**Retsat All-trans-retinol 13,14-reductase, Mus musculus**

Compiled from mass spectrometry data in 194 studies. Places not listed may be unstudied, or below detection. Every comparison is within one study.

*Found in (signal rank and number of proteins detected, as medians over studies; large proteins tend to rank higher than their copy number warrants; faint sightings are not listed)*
gonadal adipose tissue  no. 820 of 6400 (1 study)
adipose tissue  no. 1200 of 6500 (1 study)
kidney cortex  no. 600 of 1700 (1 study)
kidney tubules  no. 1200 of 6100 (2 studies, 1100 to 1200)
gastric epithelial cells  no. 1000 of 4400 (1 study)
liver  no. 1100 of 4800 (86 studies, middle half 830 to 1500)
proximal colon  no. 1300 of 5900 (1 study)
hepatocytes  no. 1100 of 3900 (5 studies, 600 to 2700)
intestine  no. 1500 of 6000 (4 studies, 480 to 4600)
kidney  no. 1400 of 4800 (26 studies, middle half 980 to 1600)
J774A.1 cells  no. 1600 of 5900 (1 study)
epididymal white adipose tissue  no. 1500 of 5500 (4 studies, 1300 to 2400)
subcutaneous adipose tissue  no. 2000 of 8700 (1 study)
intestinal epithelial cells  no. 1800 of 7300 (1 study)
small intestine  no. 1700 of 5200 (3 studies, 360 to 4100)
subcutaneous white adipose tissue  no. 1900 of 6100 (3 studies, 1100 to 2500)
visceral adipose tissue  no. 2400 of 8700 (1 study)
brown adipose tissue  no. 1800 of 4700 (7 studies, 1200 to 3800)
distal colon  no. 2100 of 6000 (1 study)
cancer-associated fibroblasts  no. 2000 of 5500 (1 study)
ileum  no. 2100 of 6100 (1 study)
liver-recruited macrophages  no. 1900 of 4600 (1 study)
colon epithelial cells  no. 2100 of 5800 (4 studies, 1300 to 4800)
primary hepatocytes  no. 1900 of 4900 (2 studies, 1200 to 2600)
colon epithelium (Mus musculus with Citrobacter rodentium)  no. 2300 of 6300 (1 study)
gonadal white adipocytes  no. 2800 of 7600 (1 study)
N9 microglia  no. 2600 of 6300 (1 study)
small intestine epithelium  no. 2100 of 4200 (2 studies, 1800 to 2500)
intestinal organoids  no. 2400 of 5300 (2 studies, 2200 to 2700)
stomach  no. 3000 of 7700 (3 studies, 1800 to 3200)
cortical GFP-negative cells  no. 2100 of 3200 (1 study)
intestinal crypts  no. 2300 of 4100 (1 study)
muscle  no. 2200 of 3500 (1 study)
macrophages  no. 2800 of 5500 (2 studies, 2700 to 2900)
immortalized macrophages  no. 2700 of 4900 (1 study)
heart left ventricle  no. 2700 of 5000 (1 study)
glomerulus  no. 2800 of 5100 (2 studies, 1900 to 3800)
RAW264.7 cells  no. 3400 of 6200 (1 study)
cardiomyocytes  no. 3300 of 5800 (2 studies, 2400 to 4100)
cecum  no. 2800 of 4200 (1 study)
glomeruli  no. 4300 of 9700 (1 study)
large intestine  no. 3800 of 7300 (1 study)
heart  no. 3500 of 6000 (3 studies, 2100 to 4100)
BV-2 cells  no. 3600 of 6100 (2 studies, 3400 to 3700)
B16-F10 cells  no. 4000 of 7400 (1 study)
Hepa 1-6 cells  no. 4100 of 7800 (1 study)
immortalized bone marrow-derived macrophages  no. 3500 of 5700 (2 studies)
colon  no. 4600 of 9400 (2 studies, 4300 to 4800)
ML-1 cells  no. 4100 of 7100 (1 study)
IMG microglial cells  no. 4300 of 7700 (2 studies, 4100 to 4500)
E0771 cells  no. 3900 of 6000 (1 study)
liver sinusoidal endothelial cells  no. 4200 of 6500 (1 study)
hippocampus  no. 4300 of 6800 (1 study)
muscle stem cells  no. 4300 of 6900 (1 study)
hippocampal neurons  no. 4600 of 8000 (1 study)
lung  no. 4200 of 6400 (6 studies, 2400 to 6400)
diaphragm  no. 4100 of 6100 (1 study)
hepatoma cells  no. 4900 of 8600 (1 study)
skeletal muscle  no. 4300 of 6600 (2 studies, 3100 to 5600)
bone marrow-derived macrophages  no. 4700 of 7800 (1 study)
pancreatic cancer cells  no. 4600 of 7100 (1 study)
cortical astrocytes  no. 4400 of 6500 (1 study)
cortex  no. 4600 of 6700 (1 study)
testis  no. 5500 of 8400 (1 study)
fibroblasts  no. 5400 of 7900 (1 study)
embryonic fibroblasts  no. 6000 of 8800 (1 study)

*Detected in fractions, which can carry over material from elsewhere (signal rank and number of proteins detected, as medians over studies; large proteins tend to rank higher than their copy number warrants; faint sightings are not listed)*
intestine, integral membranes  no. 97 of 1900 (1 study)
kidney, integral membranes  no. 190 of 1700 (1 study)
primary hepatocytes, insoluble fraction  no. 390 of 2200 (1 study)
intestinal organoids, mitochondria  no. 470 of 2700 (1 study)
adipocytes, extracellular vesicles  no. 410 of 1800 (1 study)
liver, mitochondria  no. 540 of 2700 (1 study)
J774 macrophages, light membranes  no. 610 of 3100 (1 study)
kidney, extracted fraction  no. 530 of 2300 (1 study)
liver, cytoplasm  no. 950 of 6600 (1 study)
liver, membranes  no. 690 of 3500 (1 study)
liver, post-nuclear supernatant  no. 1100 of 3800 (1 study)

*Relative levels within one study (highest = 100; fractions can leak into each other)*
liver 100, kidney 70, brain 26
kidney 100
liver 100, kidney 66, brain 26
gonadal adipose tissue 100, subcutaneous white adipose tissue 67, small intestine 30, stomach 16, down to brain 7

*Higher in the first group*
bone marrow-derived macrophages differentiated in vitro with M-CSF from C57BL/6J mice | LPS plus dexamethasone vs LPS alone (24 h) | 1.5-fold (n=4)
mouse embryonic fibroblasts and early iPSC colonies during reprogramming with Yamanaka factors | day 3 vs day 0 of reprogramming, CYLD-deficient | 1.6-fold (n=3)
hippocampus of 10-week-old male mice | CMTR1 conditional knockout (Emx1-Cre) vs wild type | 1.3-fold (n=4)
immortalized adult-derived mouse microglial (IMG) cells | Kdm5b knockout pool vs wild type, both with LPS for 24 h | 1.5-fold (n=3)
mini-gut organoids grown from mouse Lgr5+ intestinal stem cells in Matrigel | differentiated enterocyte-like state (Wnt inhibition with IWP-2) vs crypt-like state (Wnt stimulation with CHIR99021) | 7.7-fold (n=3)
mini-gut organoids grown in Matrigel from mouse Lgr5+ intestinal stem cells | differentiated (Wnt inhibition, IWP-2) vs crypt-like (Wnt stimulation, CHIR99021) | 7.9-fold (n=3)
kidney of adult male C57Bl6 mice | 30% caloric restriction vs ad libitum feeding, both with vehicle | 1.7-fold (n=5)
kidney of C57BL/6J mice | 4 weeks vs 1 week of age | 4.2-fold (n=10)
Lin-negative leukemia stem cells sorted from spleens of leukemic mice | Slc6a6 (TauT) knockout vs wild type | 1.6-fold (n=5)
liver of mice | Coasy ASO vs control ASO, both on CDAHFD | 4.1-fold (n=6)
liver of mice fed a choline-deficient, L-amino acid-defined, high-fat diet | Cideb ASO vs control ASO, both on CDAHFD | 1.6-fold (n=6)
liver of adult male C57BL/6J mice | high-fat diet alternating with ketogenic diet vs high-fat diet alone | 2.6-fold (n=2)
liver of female Lal-/- (lysosomal acid lipase-deficient) mice | lanifibranor (30 mg/kg, 21 days) vs vehicle | 7.7-fold (n=4)
cytoplasmic fraction of livers from 3-month-old C57BL/6 mice | p62 T352A knock-in vs p62 wild type, both with hepatocyte Atg7 knockout | 6.4-fold
allograft tumors of mouse melanoma cells grown in C57BL/6 mice | Ndufs4 knockout vs non-targeting control | 1.4-fold (n=4)
primary hepatocytes isolated from liver of adult male C57BL/6NTac mice and 2D-cultured vs liver of adult male C57BL/6NTac mice | 24 h 2D culture of primary hepatocytes vs whole liver | 2.1-fold (n=8)
subcutaneous white adipose tissue of male C57BL/6J mice | cold (5 °C) vs thermoneutral (30 °C), 3 weeks | 2.2-fold (n=5)
testes of adult mice | Mov10l1 conditional knockout vs littermate control | 2.2-fold (n=5)

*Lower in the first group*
adipocyte-derived extracellular vesicles from epididymal white adipose tissue of male C57BL/6J mice, isolated by ultracentrifugation | obese vs lean mice, ultracentrifugation-isolated AdEVs | 2.5-fold (n=4)
adipocyte-derived extracellular vesicles from epididymal white adipose tissue of male C57BL/6J mice, isolated by size-exclusion chromatography | obese vs lean mice, SEC-isolated AdEVs | 2.2-fold (n=4)
isolated colonic epithelial cells of mice | epithelial Dhps deletion vs floxed control, both infected with Citrobacter rodentium | 3-fold (n=3)
EpCAM+ colonic epithelial cells sorted from distal colon of C57BL/6 mice | wild-type C. rodentium-attached cells (6 dpi) vs uninfected | 1.5-fold (n=3)
EpCAM+ colonic epithelial cells sorted from distal colon of C57BL/6 mice | CRM12 C. rodentium-attached cells (6 dpi) vs uninfected | 1.4-fold (n=3)
mouse Hepa1-6 hepatoma cells | 6-AN/Cys@ZIF-8 (24 h) vs untreated | 1.7-fold (n=4)
immortalized adult-derived mouse microglial (IMG) cells | LPS (24 h) vs untreated, in wild type cells | 1.7-fold (n=3)
mitochondria-enriched fractions from early-passage intestinal organoids of C57BL/6 mice | Keap1 knockdown vs wild type | 2.9-fold (n=3)
kidney of adult mice | unilateral ureteral obstruction vs sham operation | quantified only in Sham (n=5)
kidney of mice with hepatocyte-specific Uox deletion and control mice | liver-specific Uox knockout vs control | 1.6-fold (n=6)
liver of C57BL/6N-background mice | Apc/Smad4 intestinal cancer cachexia vs wild-type littermates, females | 1.8-fold (n=2)
liver of C57BL/6N-background mice | Apc/Smad4 intestinal cancer cachexia vs wild-type littermates, males | 1.7-fold (n=2)
liver of BALB/c nude mice | SEKI melanoma xenograft cachexia vs tumour-free controls, females | 2-fold (n=2)
liver of BALB/c nude mice | SEKI melanoma xenograft cachexia vs tumour-free controls, males | 1.6-fold (n=2)
liver of mice fed a choline-deficient, L-amino acid-defined, high-fat diet | CGI-58 ASO vs control ASO, both on CDAHFD | 2.5-fold (n=6)
liver of mice | HPRT1 DsiRNA lipid nanoparticles vs no lipid nanoparticles, wild type | 1.7-fold (n=3)
livers of adult female mice after 24 h fasting | hepatocyte Tsc1 knockout vs wild type | 1.5-fold (n=4)
livers of adult female mice after 24 h fasting | hepatocyte Tsc1 knockout with RagA GTP vs wild type | 4-fold (n=4)
liver of mice | advanced NASH (fibrotic) vs normal | 2.4-fold (n=8)
liver of Ldlr-deficient mice | high-fat diet vs regular chow diet, 3 months | 1.6-fold (n=6)
liver of Ldlr-deficient mice | high-fat diet vs regular chow diet, 6 months | 1.8-fold (n=6)
liver of mice | liver-specific Lonp1 knockout vs wild type | 3-fold (n=3)
cytoplasmic fraction of livers from 3-month-old C57BL/6 mice | hepatocyte-specific Atg7 knockout vs control | 8.9-fold
cytoplasmic fraction of livers from 3-month-old C57BL/6 mice | hepatocyte Atg7 knockout with p62 S351A vs control | 2.4-fold
liver of adult male CD2F1 mice | C26 tumour-bearing cachexia vs PBS control, both vehicle-treated | 2-fold (n=4)
liver of mice | high-fat diet vs normal chow diet | 1.7-fold (n=8)
mouse macrophages in culture | Neisseria OMVs (50 µg/mL, 24 h) vs PBS | 1.9-fold (n=3)
macrophages differentiated in culture from mouse Hoxb8 progenitors with M-CSF | LPS (100 ng/ml, 24 h) vs untrained | 1.6-fold (n=4)
mouse EO771.ML1 mammary tumour cells | tetrathiomolybdate (48 h) vs untreated | 1.5-fold
proximal colon of mice | treated vs untreated | 2.6-fold (n=8)
mouse RAW264.7 macrophage cell line | IFN-γ and LPS (24 h) vs untreated | 6.5-fold (n=3, technical repeats)

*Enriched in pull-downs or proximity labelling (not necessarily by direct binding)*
streptavidin pull-downs of biotin-tetrazine clicked proteins from mouse DC2.4 dendritic cells | 10 µM sterculic acid vs vehicle, both after 100 ng/mL LPS for 24 h | 2.1-fold (n=3)

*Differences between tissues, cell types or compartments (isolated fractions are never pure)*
Mus musculus | kidney vs brain | 2.7-fold higher (n=2)
Mus musculus | kidney vs brain | 2.5-fold higher (n=2)
Mus musculus nuclear extract | kidney vs liver, ZT4 | 1.8-fold lower (n=3)
Mus musculus nuclear extract | kidney vs liver, ZT7 | 1.9-fold lower (n=3)
Mus musculus | Lgr5-high cells vs Lgr5-low cells | 2.4-fold lower (n=12)
Mus musculus | liver vs brain | 3.9-fold higher (n=2)
Mus musculus | liver vs brain | 3.8-fold higher (n=2)
Mus musculus | lung vs kidney | quantified only in kidney (n=3)
Mus musculus nuclear extract | lung vs liver, ZT7 | 16-fold lower (n=3)
Mus musculus nuclear extract | lung vs liver, ZT10 | 5.9-fold lower (n=3)